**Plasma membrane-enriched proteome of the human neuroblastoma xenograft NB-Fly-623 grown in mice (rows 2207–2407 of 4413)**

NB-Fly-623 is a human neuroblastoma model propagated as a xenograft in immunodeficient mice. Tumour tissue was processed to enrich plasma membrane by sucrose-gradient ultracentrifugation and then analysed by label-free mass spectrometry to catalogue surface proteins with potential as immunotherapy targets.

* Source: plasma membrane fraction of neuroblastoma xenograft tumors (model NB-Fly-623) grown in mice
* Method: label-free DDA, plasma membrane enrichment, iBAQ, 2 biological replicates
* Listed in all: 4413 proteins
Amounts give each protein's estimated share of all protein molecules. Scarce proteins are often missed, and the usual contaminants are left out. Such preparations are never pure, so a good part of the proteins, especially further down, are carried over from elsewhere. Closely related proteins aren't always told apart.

Thioredoxin-related transmembrane protein 2 (TMX2): 23 ppm, found in 1 of 2, usual location: endoplasmic reticulum and mitochondrion; Oxaloacetate tautomerase FAHD1, mitochondrial (FAHD1): 23 ppm, usual location: mitochondrion and cytoplasm; Voltage-dependent calcium channel gamma-4 subunit (CACNG4): 22 ppm, usual location: cell membrane; Sodium-dependent phosphate transporter 1 (SLC20A1): 22 ppm, found in 1 of 2, usual location: cell membrane; Chaperone Ric-8A (RIC8A): 22 ppm, usual location: cytoplasm and cell cortex; Mitochondrial import inner membrane translocase subunit TIM50 (TIMM50): 22 ppm, usual location: mitochondrion and nucleus; Ganglioside-induced differentiation-associated protein 1-like 1 (GDAP1L1): 22 ppm; PEST proteolytic signal-containing nuclear protein (PCNP): 22 ppm, usual location: nucleus; 5'-nucleotidase (NT5E): 22 ppm, usual location: cell membrane; WD repeat-containing protein 82 (WDR82): 22 ppm, usual location: nucleus and chromosome; MICOS complex subunit MIC13 (MICOS13): 22 ppm, found in 1 of 2, usual location: mitochondrion; D-dopachrome decarboxylase (DDT/DDTL): 22 ppm, found in 1 of 2, usual location: cytoplasm.
Cytosolic Fe-S cluster assembly factor NUBP1 (NUBP1): 22 ppm, usual location: cytoplasm and nucleus; COP9 signalosome complex subunit 2 (COPS2): 22 ppm, usual location: cytoplasm and nucleus; Charged multivesicular body protein 1b (CHMP1B): 22 ppm, found in 1 of 2, usual location: cytoplasm and cytosol; CHRNA7-FAM7A fusion protein (CHRFAM7A/CHRNA7): 22 ppm, usual location: membrane; Inverted formin-2 (INF2): 22 ppm, usual location: cytoplasm and perinuclear region; FACT complex subunit SPT16 (SUPT16H): 22 ppm, usual location: nucleus and chromosome; Transcription elongation factor A protein 1 (TCEA1): 22 ppm, usual location: nucleus; Proteasome activator complex subunit 2 (PSME2): 22 ppm; Xylosyl- and glucuronyltransferase LARGE1 (LARGE1): 22 ppm, found in 1 of 2, usual location: Golgi; BRCA2 and CDKN1A-interacting protein (BCCIP): 22 ppm, usual location: nucleus and cytoplasm; Amyloid beta precursor protein binding family B member 1 (APBB1): 22 ppm, usual location: cell membrane and cytoplasm; IgLON family member 5 (IGLON5): 22 ppm, usual location: secreted.
Receptor-type tyrosine-protein phosphatase C (PTPRC): 22 ppm, usual location: cell membrane and membrane raft; Exocyst complex component 5 (EXOC5): 22 ppm, usual location: cytoplasm and midbody; DNA replication licensing factor MCM3 (MCM3): 22 ppm, usual location: nucleus and chromosome; Phospholipid transfer protein C2CD2L (C2CD2L): 22 ppm, usual location: endoplasmic reticulum and cell membrane; Regulator of nonsense transcripts 1 (UPF1): 22 ppm, usual location: cytoplasm and p-body; NADH dehydrogenase [ubiquinone] 1 beta subcomplex subunit 9 (NDUFB9): 22 ppm, usual location: mitochondrion; COMM domain-containing protein 10 (COMMD10): 22 ppm, usual location: cytoplasm and nucleus; ADP-ribosylation factor-related protein 1 (ARFRP1): 22 ppm, usual location: Golgi; Poly(rC)-binding protein 3 (PCBP3): 22 ppm, usual location: cytoplasm; Glycerol-3-phosphate dehydrogenase, mitochondrial (GPD2): 22 ppm, usual location: mitochondrion; CCR4-NOT transcription complex subunit 7 (CNOT7): 22 ppm, usual location: nucleus and cytoplasm; Long-chain fatty acid transport protein 4 (SLC27A4): 21 ppm, usual location: endoplasmic reticulum.
Monocarboxylate transporter 10 (SLC16A10): 21 ppm, usual location: cell membrane and basolateral cell membrane; Dynactin subunit 3 (DCTN3): 21 ppm, usual location: cytoplasm and cytoskeleton; Mannosyl-oligosaccharide 1,2-alpha-mannosidase IB (MAN1A2): 21 ppm, usual location: Golgi; Protein FAM162A (FAM162A): 21 ppm, usual location: mitochondrion; Lysophosphatidylserine lipase ABHD12 (ABHD12): 21 ppm, usual location: endoplasmic reticulum; Golgi-specific brefeldin A-resistance guanine nucleotide exchange factor 1 (GBF1): 21 ppm, usual location: Golgi and endoplasmic reticulum; Kinetochore protein Spc25 (SPC25): 21 ppm, usual location: nucleus and chromosome; Axin interactor, dorsalization-associated protein (AIDA): 21 ppm; Protein O-GlcNAcase (OGA): 21 ppm, usual location: nucleus and cytoplasm; von Willebrand factor A domain-containing protein 5B2 (VWA5B2): 21 ppm; Cell growth-regulating nucleolar protein (LYAR): 21 ppm, usual location: nucleus and nucleolus; RNA-binding protein 39 (RBM39): 21 ppm, usual location: nucleus.
Small nuclear ribonucleoprotein Sm D3 (SNRPD3): 21 ppm, usual location: cytoplasm and cytosol; Heterogeneous nuclear ribonucleoprotein R (HNRNPR): 21 ppm, usual location: nucleus and microsome; U5 small nuclear ribonucleoprotein 200 kDa helicase (SNRNP200): 21 ppm, usual location: nucleus; Palmitoyltransferase ZDHHC6 (ZDHHC6): 21 ppm, usual location: endoplasmic reticulum; 116 kDa U5 small nuclear ribonucleoprotein component (EFTUD2): 21 ppm, usual location: nucleus; ELAV-like protein 3 (ELAVL3): 21 ppm; Transportin-2 (TNPO2): 21 ppm, usual location: cytoplasm and nucleus; Septin-5 (SEPTIN5): 21 ppm, usual location: cytoplasm and cytoskeleton; Neuronal calcium sensor 1 (NCS1): 21 ppm, usual location: Golgi and postsynaptic density; Arfaptin-1 (ARFIP1): 21 ppm, usual location: Golgi; Uncharacterized protein CXorf49 (CXorf49): 21 ppm; Apoptosis regulator Bcl-2 (BCL2): 21 ppm, usual location: mitochondrion and nucleus.
Zyxin (ZYX): 21 ppm, usual location: cytoplasm and cytoskeleton; Huntingtin-interacting protein 1 (HIP1): 21 ppm, usual location: cytoplasm and nucleus; Transmembrane protein 119 (TMEM119): 21 ppm, found in 1 of 2, usual location: cell membrane and cytoplasm; Protein Dr1 (DR1): 21 ppm, usual location: nucleus; Armadillo repeat-containing protein 1 (ARMC1): 21 ppm, usual location: cytoplasm and mitochondrion; Galectin-3 (LGALS3): 21 ppm, usual location: cytoplasm and nucleus; STAM-binding protein (STAMBP): 21 ppm, usual location: nucleus and membrane; Signal transducer and activator of transcription 3 (STAT3): 21 ppm, usual location: cytoplasm and nucleus; Torsin-2A (TOR2A): 21 ppm, usual location: endoplasmic reticulum; Adaptin ear-binding coat-associated protein 1 (NECAP1): 21 ppm, usual location: cytoplasmic vesicle and clathrin-coated vesicle membrane; Vacuolar protein sorting-associated protein 37B (VPS37B): 21 ppm, usual location: late endosome membrane; Calpain-2 catalytic subunit (CAPN2): 21 ppm, usual location: cytoplasm and cell membrane.
G protein-coupled receptor kinase 6 (GRK6): 21 ppm, usual location: membrane; Rabankyrin-5 (ANKFY1): 20 ppm, usual location: cytoplasm and endosome membrane; DAZ-associated protein 1 (DAZAP1): 20 ppm, found in 1 of 2, usual location: cytoplasm and nucleus; Golgin subfamily A member 7B (GOLGA7B): 20 ppm, usual location: cell membrane and Golgi; Delta-like protein 3 (DLL3): 20 ppm, usual location: membrane; Serine/threonine-protein phosphatase 6 catalytic subunit (PPP6C): 20 ppm, usual location: mitochondrion and cytoplasm; Importin subunit alpha-7 (KPNA6/KPNA5): 20 ppm; NAD(P)H-hydrate epimerase (NAXE): 20 ppm, usual location: mitochondrion and secreted; Sorting nexin-5 (SNX5): 20 ppm, usual location: endosome and early endosome; Rho family-interacting cell polarization regulator 1 (RIPOR1): 20 ppm, usual location: cytoplasm and Golgi; Transportin-3 (TNPO3): 20 ppm, usual location: nucleus and cytoplasm; Protein FAM8A1 (FAM8A1): 20 ppm, usual location: membrane.
Transmembrane protein 94 (TMEM94): 20 ppm, usual location: endoplasmic reticulum; Eukaryotic translation initiation factor 2A (EIF2A): 20 ppm; Nuclear envelope phosphatase-regulatory subunit 1 (CNEP1R1): 20 ppm, usual location: nucleus and cytoplasm; LINE-1 retrotransposable element ORF1 protein (L1RE1): 20 ppm, usual location: nucleus and nucleolus; Clavesin-2 (CLVS2): 20 ppm, usual location: Golgi and cytoplasmic vesicle; Deoxyuridine 5'-triphosphate nucleotidohydrolase, mitochondrial (DUT): 20 ppm, usual location: nucleus and mitochondrion; ATPase inhibitor, mitochondrial (ATP5IF1): 20 ppm, usual location: mitochondrion; E3 ubiquitin-protein ligase TRIP12 (TRIP12): 20 ppm, usual location: nucleus and nucleoplasm; 45 kDa calcium-binding protein (SDF4): 20 ppm, usual location: Golgi and cytoplasm; Chitinase domain-containing protein 1 (CHID1): 20 ppm, usual location: secreted and lysosome; Cell adhesion molecule 4 (CADM4): 20 ppm, usual location: membrane; UBX domain-containing protein 7 (UBXN7): 20 ppm, usual location: nucleus.
Telomerase RNA component interacting RNase (TRIR): 20 ppm; Beta-secretase 1 (BACE1): 20 ppm, usual location: cell membrane and Golgi; Phospholipid-transporting ATPase ABCA3 (ABCA3): 20 ppm, usual location: endosome and multivesicular body membrane; RING finger protein 150 (RNF150): 20 ppm, usual location: membrane; Alpha/beta hydrolase domain-containing protein 17A (ABHD17A): 20 ppm, usual location: cell membrane and endosome membrane; DnaJ homolog subfamily C member 11 (DNAJC11): 20 ppm, usual location: mitochondrion; Guided entry of tail-anchored proteins factor 1 (GET1): 20 ppm, usual location: endoplasmic reticulum; Protein HTATIP2 (HTATIP2): 20 ppm, usual location: cytoplasm; Activin receptor type-2B (ACVR2B): 20 ppm, usual location: cell membrane; Neurensin-1 (NRSN1): 20 ppm, usual location: membrane and cell projection; Mevalonate kinase (MVK): 20 ppm, usual location: cytoplasm and peroxisome; Ras-related protein Rab-7L1 (RAB29): 20 ppm, usual location: cell membrane and cytoplasm.
NADH dehydrogenase [ubiquinone] 1 beta subcomplex subunit 8, mitochondrial (NDUFB8): 20 ppm, usual location: mitochondrion; Lysosomal alpha-mannosidase (MAN2B1): 20 ppm, usual location: lysosome; Sugar phosphate exchanger 3 (SLC37A3): 20 ppm, usual location: endoplasmic reticulum and lysosome; Beta-2-syntrophin (SNTB2): 20 ppm, usual location: membrane and cytoplasmic vesicle; Ubiquitin-conjugating enzyme E2 C (UBE2C): 20 ppm; Leukocyte elastase inhibitor (SERPINB1): 20 ppm, usual location: secreted and cytoplasm; cAMP-dependent protein kinase type II-alpha regulatory subunit (PRKAR2A): 19 ppm, usual location: cytoplasm and cell membrane; Casein kinase I isoform epsilon (CSNK1E): 19 ppm, usual location: cytoplasm and nucleus; Activin receptor type-1B (ACVR1B): 19 ppm, usual location: cell membrane; THUMP domain-containing protein 1 (THUMPD1): 19 ppm; Protein FAM219A (FAM219A): 19 ppm; Long-chain-fatty-acid--CoA ligase 1 (ACSL1): 19 ppm, usual location: mitochondrion and peroxisome.
NBAS subunit of NRZ tethering complex (NBAS): 19 ppm, usual location: cytoplasm and endoplasmic reticulum; Zinc transporter 6 (SLC30A6): 19 ppm, usual location: Golgi; Eukaryotic translation initiation factor 4B (EIF4B): 19 ppm; Kallikrein-8 (KLK8): 19 ppm, usual location: secreted and cytoplasm; Ran-binding protein 6 (RANBP6): 19 ppm, usual location: cytoplasm and nucleus; Transcription factor BTF3 homolog 4 (BTF3L4): 19 ppm, found in 1 of 2; Poliovirus receptor (PVR): 19 ppm, usual location: cell membrane and secreted; Hydroxyacylglutathione hydrolase, mitochondrial (HAGH): 19 ppm, usual location: mitochondrion and cytoplasm; DNA replication licensing factor MCM5 (MCM5): 19 ppm, usual location: nucleus and chromosome; Transmembrane protein 50B (TMEM50B): 19 ppm, usual location: endoplasmic reticulum and Golgi; Lysosomal cholesterol signaling protein (GPR155): 19 ppm, usual location: lysosome; DNA mismatch repair protein Msh2 (MSH2): 19 ppm, usual location: nucleus and chromosome.
Ras-related protein Rap-2b (RAP2B): 19 ppm, usual location: recycling endosome membrane; Splicing factor U2AF 65 kDa subunit (U2AF2): 19 ppm, usual location: nucleus; Protein S100-A6 (S100A6): 19 ppm, usual location: nucleus and cytoplasm; Protein sel-1 homolog 1 (SEL1L): 19 ppm, usual location: endoplasmic reticulum; Vacuolar protein sorting-associated protein 37C (VPS37C): 19 ppm, usual location: late endosome membrane; 5'-AMP-activated protein kinase subunit beta-1 (PRKAB1): 19 ppm; Hyaluronidase-2 (HYAL2): 19 ppm, usual location: cell membrane; RNA transcription, translation and transport factor protein (RTRAF): 19 ppm, usual location: nucleus and cytoplasm; Leucine-rich repeat transmembrane protein FLRT3 (FLRT3): 19 ppm, usual location: cell membrane and presynaptic cell membrane; Solute carrier family 23 member 2 (SLC23A2): 19 ppm, usual location: cell membrane; Transmembrane protein 120A (TMEM120A): 19 ppm, usual location: cell membrane and nucleus; Transcription factor A, mitochondrial (TFAM): 19 ppm, usual location: mitochondrion.
Protein FAM107B (FAM107B): 19 ppm; Acyl carrier protein, mitochondrial (NDUFAB1): 19 ppm, usual location: mitochondrion; FUN14 domain-containing protein 2 (FUNDC2): 19 ppm, usual location: mitochondrion and nucleus; Dol-P-Man:Man(5)GlcNAc(2)-PP-Dol alpha-1,3-mannosyltransferase (ALG3): 19 ppm, usual location: endoplasmic reticulum; Transcriptional regulator protein Pur-beta (PURB): 19 ppm, usual location: nucleus; Nucleolar protein 58 (NOP58): 19 ppm, usual location: nucleus and nucleolus; Enoyl-CoA delta isomerase 1, mitochondrial (ECI1): 19 ppm, usual location: mitochondrion; Armadillo-like helical domain-containing protein 3 (ARMH3): 19 ppm, usual location: Golgi and cytoplasm; Rab GTPase-binding effector protein 2 (RABEP2): 19 ppm, found in 1 of 2, usual location: cytoplasm and early endosome; Ras GTPase-activating protein-binding protein 1 (G3BP1): 19 ppm, usual location: cytoplasm and cytosol; Ephrin-B2 (EFNB2): 19 ppm, usual location: cell membrane and cell junction; Endoplasmic reticulum aminopeptidase 1 (ERAP1): 19 ppm, usual location: endoplasmic reticulum.
NADH dehydrogenase [ubiquinone] 1 subunit C2 (NDUFC2/NDUFC2-KCTD14): 19 ppm, found in 1 of 2, usual location: mitochondrion; ATPase WRNIP1 (WRNIP1): 19 ppm, usual location: nucleus and cytoplasm; Acyl-CoA-binding domain-containing protein 5 (ACBD5): 18 ppm, usual location: peroxisome; Metallothionein-1M (MT1M/MT1X/MT1E/…): 18 ppm; CD302 antigen (CD302): 18 ppm, usual location: membrane and cell projection; Phosphatidylinositol 4-kinase alpha (PI4KA): 18 ppm, usual location: cytoplasm and cell membrane; Rho guanine nucleotide exchange factor 7 (ARHGEF7): 18 ppm, usual location: cell junction and focal adhesion; Translocation protein SEC62 (SEC62): 18 ppm, usual location: endoplasmic reticulum; Kinesin-like protein KIF26A (KIF26A): 18 ppm, usual location: cytoplasm and cytoskeleton; Exosome complex exonuclease RRP44 (DIS3): 18 ppm, usual location: cytoplasm and nucleus; Nuclear receptor 2C2-associated protein (NR2C2AP): 18 ppm, usual location: nucleus; Neuronal-specific septin-3 (SEPTIN3): 18 ppm, usual location: cytoplasm and cytoskeleton.
SH2 domain-containing protein 3C (SH2D3C): 18 ppm, usual location: cytoplasm and cell membrane; Gamma-aminobutyric acid receptor subunit alpha-3 (GABRA3): 18 ppm, usual location: postsynaptic cell membrane and cell membrane; Filamin-B (FLNB): 18 ppm, usual location: cytoplasm and cell cortex; Collagen alpha-1(VI) chain (COL6A1): 18 ppm, usual location: secreted and extracellular space; Nascent polypeptide-associated complex subunit alpha, muscle-specific form (NACA): 18 ppm, usual location: cytoplasm and nucleus; Leucine-rich PPR motif-containing protein, mitochondrial (LRPPRC): 18 ppm, usual location: mitochondrion and nucleus; Centromere protein V (CENPV): 18 ppm, usual location: chromosome and centromere; Eukaryotic translation initiation factor 4E-binding protein 1 (EIF4EBP1): 18 ppm, found in 1 of 2, usual location: cytoplasm and nucleus; Conserved oligomeric Golgi complex subunit 4 (COG4): 18 ppm, usual location: cytoplasm and cytosol; Ubiquitin-conjugating enzyme E2 J1 (UBE2J1): 18 ppm, usual location: endoplasmic reticulum; UDP-GalNAc:beta-1,3-N-acetylgalactosaminyltransferase 1 (B3GALNT1): 18 ppm, usual location: Golgi; Tubulin-specific chaperone C (TBCC): 18 ppm, usual location: cytoplasm.
Conserved oligomeric Golgi complex subunit 8 (COG8): 18 ppm, usual location: Golgi; Protein-L-histidine N-pros-methyltransferase (METTL9): 18 ppm, usual location: endoplasmic reticulum and mitochondrion; Golgi resident protein GCP60 (ACBD3): 18 ppm, usual location: Golgi and mitochondrion; Solute carrier family 35 member B1 (SLC35B1): 18 ppm, found in 1 of 2, usual location: endoplasmic reticulum; Actin-binding protein WASF1 (WASF1): 18 ppm, usual location: cytoplasm and cytoskeleton; Cold-inducible RNA-binding protein (CIRBP): 18 ppm, found in 1 of 2, usual location: nucleus and nucleoplasm; Choline-phosphate cytidylyltransferase A (PCYT1A): 18 ppm, usual location: cytoplasm and cytosol; Sorting nexin-12 (SNX12): 18 ppm, usual location: membrane; Transgelin (TAGLN): 18 ppm, usual location: cytoplasm; Protein phosphatase 1 regulatory subunit 16A (PPP1R16A): 18 ppm, usual location: cell membrane; Tumor necrosis factor receptor superfamily member 10B (TNFRSF10B): 18 ppm, usual location: membrane; Inositol polyphosphate-5-phosphatase A (INPP5A): 18 ppm, usual location: cell membrane and cell projection.
Sodium/calcium exchanger 2 (SLC8A2): 18 ppm, usual location: cell membrane and basolateral cell membrane; Ras-related protein Rab-31 (RAB31): 18 ppm, usual location: Golgi and early endosome; RING finger protein 214 (RNF214): 18 ppm; Pleiotrophin (PTN): 18 ppm, found in 1 of 2, usual location: secreted; Adenine phosphoribosyltransferase (APRT): 18 ppm, usual location: cytoplasm; Proteasome assembly chaperone 3 (PSMG3): 18 ppm; Laminin subunit beta-1 (LAMB1): 17 ppm, usual location: secreted and extracellular space; Ras-related protein R-Ras (RRAS): 17 ppm, usual location: cell membrane; Sorting nexin-30 (SNX30): 17 ppm, usual location: early endosome membrane.